## Oxidized phospholipids in human MDA-MB-231 breast cancer cells after 4 h of 1 µM RSL3

These human triple-negative breast cancer cells were treated with the GPX4 inhibitor RSL3 or with DMSO for 4 hours. GPX4 detoxifies lipid hydroperoxides in membranes, and without it, phospholipids carrying polyunsaturated fatty acids oxidize, which drives ferroptotic cell death. The measurements target oxidized PE, PC and PI species bearing 20:4 or 22:4 chains with one to three extra oxygens.

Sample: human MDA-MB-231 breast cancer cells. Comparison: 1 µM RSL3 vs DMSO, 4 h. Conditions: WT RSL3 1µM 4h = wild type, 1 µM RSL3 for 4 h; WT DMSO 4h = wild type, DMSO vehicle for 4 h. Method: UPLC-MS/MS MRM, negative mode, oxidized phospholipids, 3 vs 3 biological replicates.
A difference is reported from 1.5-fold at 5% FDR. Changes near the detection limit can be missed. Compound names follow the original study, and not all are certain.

Of 23 compounds compared, 17 were higher and none lower in “WT RSL3 1µM 4h” than in “WT DMSO 4h”.

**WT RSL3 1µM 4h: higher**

| Molecule | Fold change |
| --- | --- |
| PE 18:0/20:4;O3 | 12-fold |
| PE 18:1/20:4;O3 | 10-fold |
| PE 16:0/20:4;O3 | 9.5-fold |
| PE 18:0/22:4;O3 (tentative) | 8.1-fold |
| PC 16:0/20:4;O3 | 7.1-fold |
| PE 16:0/22:4;O3 (tentative) | 6.7-fold |
| PE 18:0/22:4;O2 (tentative) | 4.6-fold |
| PC 18:0/20:4;O3 | 4.1-fold |
| PE 18:1/20:4;O2 | 3.4-fold |
| PE 18:1/20:4;O | 2.5-fold |
| PE 18:0/20:4;O | 2.3-fold |
| PC 18:1/20:4;O | 2.3-fold |
| PC 18:0/20:4;O | 2.2-fold |
| PC 18:1/20:4;O2 | 1.9-fold |
| PC 16:0/20:4;O | 1.8-fold |
| PE 16:0/20:4;O | 1.8-fold |
| PE 18:0/20:4;O2 | 1.5-fold |

Triply oxygenated PE species with 18:0, 18:1 or 16:0 paired to arachidonate head the list, followed by the matching oxidized PC species. Every listed change is an increase, as expected when peroxide removal is blocked.